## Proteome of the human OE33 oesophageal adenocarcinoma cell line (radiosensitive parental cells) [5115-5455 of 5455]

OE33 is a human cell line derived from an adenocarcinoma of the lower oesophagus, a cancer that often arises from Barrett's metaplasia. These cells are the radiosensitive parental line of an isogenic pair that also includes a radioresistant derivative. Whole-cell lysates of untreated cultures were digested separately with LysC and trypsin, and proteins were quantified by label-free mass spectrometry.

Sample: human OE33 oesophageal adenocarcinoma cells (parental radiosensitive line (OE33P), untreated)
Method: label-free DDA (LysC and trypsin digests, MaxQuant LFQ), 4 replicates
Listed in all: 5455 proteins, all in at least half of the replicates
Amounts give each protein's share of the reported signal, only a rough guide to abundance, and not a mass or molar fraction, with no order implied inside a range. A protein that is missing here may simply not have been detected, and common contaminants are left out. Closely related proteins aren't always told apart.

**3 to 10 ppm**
ADAM17 (Disintegrin and metalloproteinase domain-containing protein 17)
ADAT3 (Probable inactive tRNA-specific adenosine deaminase-like protein 3)
AGAP1 (Arf-GAP with GTPase, ANK repeat and PH domain-containing protein 1)
AGPAT3 (1-acyl-sn-glycerol-3-phosphate acyltransferase gamma)
ARHGEF12 (Rho guanine nucleotide exchange factor 12)
ARID4B (AT-rich interactive domain-containing protein 4B)
ARK2N (Protein ARK2N)
ARSD (Arylsulfatase D)
BAK1 (Bcl-2 homologous antagonist/killer)
BCL3 (B-cell lymphoma 3 protein)
BCL7B (B-cell CLL/lymphoma 7 protein family member B)
BLOC1S4 (Biogenesis of lysosome-related organelles complex 1 subunit 4)
BRMS1 (Breast cancer metastasis-suppressor 1)
C12orf57 (Protein C10)
C6orf47 (Uncharacterized protein C6orf47)
CAAP1 (Caspase activity and apoptosis inhibitor 1)
CABIN1 (Calcineurin-binding protein cabin-1)
CCNA2 (Cyclin-A2)
CDKN2AIP (CDKN2A-interacting protein)
CENPF (Centromere protein F)
CENPI (Centromere protein I)
CHCHD5 (Coiled-coil-helix-coiled-coil-helix domain-containing protein 5)
CIAO2A (Cytosolic iron-sulfur assembly component 2A)
CLNS1A (Methylosome subunit pICln)
COMMD2 (COMM domain-containing protein 2)
CRAT (Carnitine O-acetyltransferase)
CREBBP (CREB-binding protein)
CRIM1 (Cysteine-rich motor neuron 1 protein)
CYFIP2 (Cytoplasmic FMR1-interacting protein 2)
DCTN5 (Dynactin subunit 5)
DDA1 (DET1- and DDB1-associated protein 1)
DDX59 (Probable ATP-dependent RNA helicase DDX59)
DLG5 (Disks large homolog 5)
DUS2 (tRNA-dihydrouridine(20) synthase [NAD(P)+]-like)
EGLN1 (Egl nine homolog 1)
GLTP (Glycolipid transfer protein)
GORASP1 (Golgi reassembly-stacking protein 1)
GPR107 (Protein GPR107)
GRHL3 (Grainyhead-like protein 3 homolog)
ICMT (Protein-S-isoprenylcysteine O-methyltransferase)
INTS8 (Integrator complex subunit 8)
IRF2BPL (Probable E3 ubiquitin-protein ligase IRF2BPL)
KCTD10 (BTB/POZ domain-containing adapter for CUL3-mediated RhoA degradation protein 3)
KDM3A (Lysine-specific demethylase 3A)
KHNYN (Protein KHNYN)
LPGAT1 (Acyl-CoA:lysophosphatidylglycerol acyltransferase 1)
MADD (MAP kinase-activating death domain protein)
MAP1LC3B/MAP1LC3B2/MAP1LC3A (Microtubule-associated protein 1 light chain 3 beta)
MAP3K6 (Mitogen-activated protein kinase kinase kinase 6)
MBOAT1 (Membrane-bound glycerophospholipid O-acyltransferase 1)
MORF4L2 (Mortality factor 4-like protein 2)
OTUD5 (OTU domain-containing protein 5)
PAIP2 (Polyadenylate-binding protein-interacting protein 2)
PAXX (Protein PAXX)
PHF8 (Histone lysine demethylase PHF8)
PIK3CA (Phosphatidylinositol 4,5-bisphosphate 3-kinase catalytic subunit alpha isoform)
POLE2 (DNA polymerase epsilon subunit 2)
RAB5B (Ras-related protein Rab-5B)
RAC2 (Ras-related C3 botulinum toxin substrate 2)
RNF138 (E3 ubiquitin-protein ligase RNF138)
RUBCN (Run domain Beclin-1-interacting and cysteine-rich domain-containing protein)
SCD5 (Stearoyl-CoA desaturase 5)
SCRN2 (Secernin-2)
SDE2 (Splicing regulator SDE2)
SDHAF2 (Succinate dehydrogenase assembly factor 2, mitochondrial)
SFMBT1 (Scm-like with four MBT domains protein 1)
SHARPIN (Sharpin)
SIL1 (Nucleotide exchange factor SIL1)
SLC25A19 (Mitochondrial thiamine pyrophosphate carrier)
SLC35A2 (UDP-galactose translocator)
SLC66A3 (Solute carrier family 66 member 3)
SMARCAL1 (SWI/SNF-related matrix-associated actin-dependent regulator of chromatin subfamily A-like protein 1)
SPRYD7 (SPRY domain-containing protein 7)
TACC1 (Transforming acidic coiled-coil-containing protein 1)
TAF8 (Transcription initiation factor TFIID subunit 8)
TAMM41 (Phosphatidate cytidylyltransferase, mitochondrial)
TBK1 (Serine/threonine-protein kinase TBK1)
TMEM127 (Transmembrane protein 127)
TMEM59 (Transmembrane protein 59)
TMUB1 (Transmembrane and ubiquitin-like domain-containing protein 1)
TOM1L1 (TOM1-like protein 1)
TRIM38 (E3 ubiquitin-protein ligase TRIM38)
TSEN54 (tRNA-splicing endonuclease subunit Sen54)
TVP23B/TVP23C (Golgi apparatus membrane protein TVP23 homolog B)
UBL7 (Ubiquitin-like protein 7)
ZC3HC1 (Zinc finger C3HC-type protein 1)
ZNF281 (Zinc finger protein 281)
ZNF609 (Zinc finger protein 609)

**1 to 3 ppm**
ACP6 (Lysophosphatidic acid phosphatase type 6)
ADAT1 (tRNA-specific adenosine deaminase 1)
ALDH4A1 (Delta-1-pyrroline-5-carboxylate dehydrogenase, mitochondrial)
ALG3 (Dol-P-Man:Man(5)GlcNAc(2)-PP-Dol alpha-1,3-mannosyltransferase)
ANTKMT (Adenine nucleotide translocase lysine N-methyltransferase)
AP4B1 (AP-4 complex subunit beta-1)
APOO (MICOS complex subunit MIC26)
APTX (Aprataxin)
ARHGEF39 (Rho guanine nucleotide exchange factor 39)
ARMH3 (Armadillo-like helical domain-containing protein 3)
ARPIN (Arpin)
ASB6 (Ankyrin repeat and SOCS box protein 6)
ASDURF (ASNSD1 upstream open reading frame protein)
ATAD5 (ATPase family AAA domain-containing protein 5)
ATM (Serine-protein kinase ATM)
ATP13A2 (Polyamine-transporting ATPase 13A2)
ATRIP (ATR-interacting protein)
BCL2L12 (Bcl-2-like protein 12)
C1orf198 (Uncharacterized protein C1orf198)
C5orf22 (UPF0489 protein C5orf22)
CAPN5 (Calpain-5)
CARS
CBX1 (Chromobox protein homolog 1)
CBX6 (Chromobox protein homolog 6)
CCNQ (Cyclin-Q)
CD274 (Programmed cell death 1 ligand 1)
CD99 (CD99 antigen)
CDC7 (Cell division cycle 7-related protein kinase)
CDCA3 (Cell division cycle-associated protein 3)
CEP76 (Centrosomal protein of 76 kDa)
CEP85 (Centrosomal protein of 85 kDa)
CFAP36 (Cilia- and flagella-associated protein 36)
CNNM1 (Metal transporter CNNM1)
COPRS (Coordinator of PRMT5 and differentiation stimulator)
COQ8B (Atypical kinase COQ8B, mitochondrial)
CRACR2A (EF-hand calcium-binding domain-containing protein 4B)
CRELD1 (Protein disulfide isomerase CRELD1)
CRTC2 (CREB-regulated transcription coactivator 2)
CTNNA2 (Catenin alpha-2)
DCAF16 (DDB1- and CUL4-associated factor 16)
DGKA (Diacylglycerol kinase alpha)
DNAJC21 (DnaJ homolog subfamily C member 21)
DOLPP1 (Dolichyldiphosphatase 1)
DPH6 (Diphthine--ammonia ligase)
DSCC1 (Sister chromatid cohesion protein DCC1)
DUSP4 (Dual specificity protein phosphatase 4)
DVL2 (Segment polarity protein dishevelled homolog DVL-2)
DYRK1A (Dual specificity tyrosine-phosphorylation-regulated kinase 1A)
ELK3 (ETS domain-containing protein Elk-3)
EMSY (BRCA2-interacting transcriptional repressor EMSY)
EPB41 (Protein 4.1)
EPN2 (Epsin-2)
F2RL1 (Proteinase-activated receptor 2)
FA2H (Fatty acid 2-hydroxylase)
FAS (Tumor necrosis factor receptor superfamily member 6)
FGD4 (FYVE, RhoGEF and PH domain-containing protein 4)
FLOT2 (Flotillin-2)
FMNL2 (Formin-like protein 2)
FNBP4 (Formin-binding protein 4)
FPGT (Fucose-1-phosphate guanylyltransferase)
FTSJ1 (tRNA (cytidine(32)/guanosine(34)-2'-O)-methyltransferase)
FZD6 (Frizzled-6)
GALNT4 (Polypeptide N-acetylgalactosaminyltransferase 4)
GDAP2 (Ganglioside-induced differentiation-associated protein 2)
GDE1 (Glycerophosphodiester phosphodiesterase 1)
GLRX (Glutaredoxin-1)
GOLGA7 (Golgin subfamily A member 7)
GPALPP1 (GPALPP motifs-containing protein 1)
GPATCH11 (G patch domain-containing protein 11)
GPR39 (G-protein coupled receptor 39)
GRHL1 (Grainyhead-like protein 1 homolog)
GRIPAP1 (GRIP1-associated protein 1)
GTPBP3 (5-taurinomethyluridine-[tRNA] synthase subunit GTPB3, mitochondrial)
hCG_2039718 (HCG2039718, isoform CRA_g)
HEMK2 (Methyltransferase HEMK2)
HINT2 (Adenosine 5'-monophosphoramidase HINT2)
HLCS (Biotin--protein ligase)
ICAM1 (Intercellular adhesion molecule 1)
IFT27 (Intraflagellar transport protein 27 homolog)
INIP (SOSS complex subunit C)
IRF6 (Interferon regulatory factor 6)
ITSN1 (Intersectin-1)
JMJD7 (Bifunctional peptidase and (3S)-lysyl hydroxylase JMJD7)
KANSL2 (KAT8 regulatory NSL complex subunit 2)
KHDC4 (KH homology domain-containing protein 4)
KIF16B (Kinesin-like protein KIF16B)
KIFAP3 (Kinesin-associated protein 3)
KIFC3 (Kinesin-like protein KIFC3)
KLHL22 (Kelch-like protein 22)
LIMD1 (LIM domain-containing protein 1)
LIN9 (Protein lin-9 homolog)
LMF1 (Lipase maturation factor 1)
LRRC41 (Leucine-rich repeat-containing protein 41)
MALSU1 (Mitochondrial assembly of ribosomal large subunit protein 1)
MALT1 (Mucosa-associated lymphoid tissue lymphoma translocation protein 1)
MAN1A2 (Mannosyl-oligosaccharide 1,2-alpha-mannosidase IB)
MARCHF7 (E3 ubiquitin-protein ligase MARCHF7)
MDK (Midkine)
MED11 (Mediator of RNA polymerase II transcription subunit 11)
MED4 (Mediator of RNA polymerase II transcription subunit 4)
MELK (Maternal embryonic leucine zipper kinase)
METTL5 (rRNA N(6)-adenosine-methyltransferase METTL5)
METTL8 (tRNA N(3)-cytidine methyltransferase METTL8, mitochondrial)
MGAT4B (Alpha-1,3-mannosyl-glycoprotein 4-beta-N-acetylglucosaminyltransferase B)
MID1IP1 (Mid1-interacting protein 1)
MIF4GD (MIF4G domain-containing protein)
MOSPD2 (Motile sperm domain-containing protein 2)
MRM2 (rRNA methyltransferase 2, mitochondrial)
MTIF2 (Translation initiation factor IF-2, mitochondrial)
MVB12A (Multivesicular body subunit 12A)
MVK (Mevalonate kinase)
MZT2A/MZT2B (Mitotic-spindle organizing protein 2A)
NABP2 (SOSS complex subunit B1)
NAT1 (Arylamine N-acetyltransferase 1)
NCK2 (Cytoplasmic protein NCK2)
NOTCH1 (Neurogenic locus notch homolog protein 1)
NOVA2/NOVA1 (RNA-binding protein Nova-2)
NUDT14 (Uridine diphosphate glucose pyrophosphatase NUDT14)
NUDT15 (Nucleotide triphosphate diphosphatase NUDT15)
NUDT22 (Uridine diphosphate glucose pyrophosphatase NUDT22)
NUFIP1 (FMR1-interacting protein NUFIP1)
OARD1 (ADP-ribose glycohydrolase OARD1)
OBSL1 (Obscurin-like protein 1)
OFD1 (Centriole and centriolar satellite protein OFD1)
OTUD7B (OTU domain-containing protein 7B)
PABIR2 (PABIR family member 2)
PACS2 (Phosphofurin acidic cluster sorting protein 2)
PARS2 (Probable proline--tRNA ligase, mitochondrial)
PCDH7 (Protocadherin-7)
PES1
PHF23 (PHD finger protein 23)
PISD (Phosphatidylserine decarboxylase proenzyme, mitochondrial)
PITPNC1 (Cytoplasmic phosphatidylinositol transfer protein 1)
PJA2 (E3 ubiquitin-protein ligase Praja-2)
PMF1 (Polyamine-modulated factor 1)
PNISR (Arginine/serine-rich protein PNISR)
PPIP5K2 (Inositol hexakisphosphate and diphosphoinositol-pentakisphosphate kinase 2)
PPM1H (Protein phosphatase 1H)
PPP1R11 (E3 ubiquitin-protein ligase PPP1R11)
PRCP (Lysosomal Pro-X carboxypeptidase)
PRR14 (Proline-rich protein 14)
PRRC2B (Protein PRRC2B)
PRSS22 (Brain-specific serine protease 4)
PTGR2 (Prostaglandin reductase 2)
PTGS2 (Prostaglandin G/H synthase 2)
RAB23 (Ras-related protein Rab-23)
RAB29 (Ras-related protein Rab-7L1)
RAD1 (Cell cycle checkpoint protein RAD1)
RAD51C (DNA repair protein RAD51 homolog 3)
RAPH1 (Ras-associated and pleckstrin homology domains-containing protein 1)
RBM38/RBM24 (RNA-binding protein 38)
RDH10 (Retinol dehydrogenase 10)
RERE (Arginine-glutamic acid dipeptide repeats protein)
RIOK2 (Serine/threonine-protein kinase RIO2)
RMND5A (E3 ubiquitin-protein transferase RMND5A)
RNF141 (RING finger protein 141)
RNFT1 (E3 ubiquitin-protein ligase RNFT1)
RRAS (Ras-related protein R-Ras)
SCEL (Sciellin)
SCFD2 (Sec1 family domain-containing protein 2)
SCNM1 (Sodium channel modifier 1)
SEC22A (Vesicle-trafficking protein SEC22a)
SEL1L3 (Protein sel-1 homolog 3)
SEMA4C (Semaphorin-4C)
SEPTIN6 (Septin-6)
SESTD1 (SEC14 domain and spectrin repeat-containing protein 1)
SLC25A28 (Mitoferrin-2)
SLC35A1 (CMP-sialic acid transporter)
SLC7A6OS (Probable RNA polymerase II nuclear localization protein SLC7A6OS)
SLC9A1 (Sodium/hydrogen exchanger 1)
SLFN11/SLFN13 (Schlafen family member 11)
SMIM26 (Small integral membrane protein 26)
SMYD2 (N-lysine methyltransferase SMYD2)
SNF8 (Vacuolar-sorting protein SNF8)
SNUPN (Snurportin-1)
SPAG7 (Sperm-associated antigen 7)
SPATA20 (Spermatogenesis-associated protein 20)
SPHK1 (Sphingosine kinase 1)
SSNA1 (Microtubule nucleation factor SSNA1)
STIM2 (Stromal interaction molecule 2)
STK25 (Serine/threonine-protein kinase 25)
SYF2 (Pre-mRNA-splicing factor SYF2)
TBC1D2 (TBC1 domain family member 2A)
TBPL1 (TATA box-binding protein-like 1)
TGS1 (Trimethylguanosine synthase)
THAP4 (Peroxynitrite isomerase THAP4)
THNSL1 (Threonine synthase-like 1)
TIMP2 (Metalloproteinase inhibitor 2)
TLK1 (Serine/threonine-protein kinase tousled-like 1)
TM2D3 (TM2 domain-containing protein 3)
TMEM186 (Transmembrane protein 186)
TMEM192 (Transmembrane protein 192)
TMEM209 (Transmembrane protein 209)
TMEM222 (Transmembrane protein 222)
TNFRSF10D (Tumor necrosis factor receptor superfamily member 10D)
TNIK (TRAF2 and NCK-interacting protein kinase)
TNRC18 (Trinucleotide repeat-containing gene 18 protein)
TOR1A (Torsin-1A)
TP73 (Tumor protein p73)
TPCN1 (Two pore channel protein 1)
TPRG1L (Tumor protein p63-regulated gene 1-like protein)
TTC5 (Tetratricopeptide repeat protein 5)
TTF1 (Transcription termination factor 1)
TYW3 (tRNA wybutosine-synthesizing protein 3 homolog)
UBP1 (Upstream-binding protein 1)
UBXN6 (UBX domain-containing protein 6)
UQCC3 (Ubiquinol-cytochrome-c reductase complex assembly factor 3)
USP30 (Ubiquitin carboxyl-terminal hydrolase 30)
USP48 (Ubiquitin carboxyl-terminal hydrolase 48)
VEZF1 (Vascular endothelial zinc finger 1)
VWA1 (von Willebrand factor A domain-containing protein 1)
WAC (WW domain-containing adapter protein with coiled-coil)
WDR62 (WD repeat-containing protein 62)
WRAP73 (WD repeat-containing protein WRAP73)
WRN (Bifunctional 3'-5' exonuclease/ATP-dependent helicase WRN)
XXYLT1 (Xyloside xylosyltransferase 1)
ZFYVE21 (Zinc finger FYVE domain-containing protein 21)
ZHX2 (Zinc fingers and homeoboxes protein 2)
ZMYND11 (Zinc finger MYND domain-containing protein 11)
ZNF330 (Zinc finger protein 330)
ZNF346 (Zinc finger protein 346)

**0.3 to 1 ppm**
AFTPH (Aftiphilin)
ARHGEF11 (Rho guanine nucleotide exchange factor 11)
CENPA (Histone H3-like centromeric protein A)
CEP350 (Centrosome-associated protein 350)
CHMP4C (Charged multivesicular body protein 4c)
DTNBP1 (Dysbindin)
FAM120C (Constitutive coactivator of PPAR-gamma-like protein 2)
GATA4 (Transcription factor GATA-4)
GPX8 (Probable glutathione peroxidase 8)
HAUS6 (HAUS augmin-like complex subunit 6)
HMGN2 (Non-histone chromosomal protein HMG-17)
IREB2 (Iron-responsive element-binding protein 2)
KDM4B (Lysine-specific demethylase 4B)
MREG (Melanoregulin)
NRDE2 (Nuclear exosome regulator NRDE2)
POGK (Pogo transposable element with KRAB domain)
POLR2D (DNA-directed RNA polymerase II subunit RPB4)
POLR3E (DNA-directed RNA polymerase III subunit RPC5)
RAB8B (Ras-related protein Rab-8B)
RELL1 (RELT-like protein 1)
SEZ6L2 (Seizure 6-like protein 2)
SLC25A25 (Mitochondrial adenyl nucleotide antiporter SLC25A25)
TAB2 (TGF-beta-activated kinase 1 and MAP3K7-binding protein 2)
TBC1D13 (TBC1 domain family member 13)
TMCC3 (Transmembrane and coiled-coil domain protein 3)
TRIAP1 (TP53-regulated inhibitor of apoptosis 1)
UBE2E3 (Ubiquitin-conjugating enzyme E2 E3)
YEATS2 (YEATS domain-containing protein 2)
ZFAND2B (AN1-type zinc finger protein 2B)
ZFTRAF1 (Zinc finger TRAF-type-containing protein 1)
ZHX1-C8orf76/C8orf76 (Zinc fingers and homeoboxes protein 1, isoform 2)
ZNF451 (E3 SUMO-protein ligase ZNF451)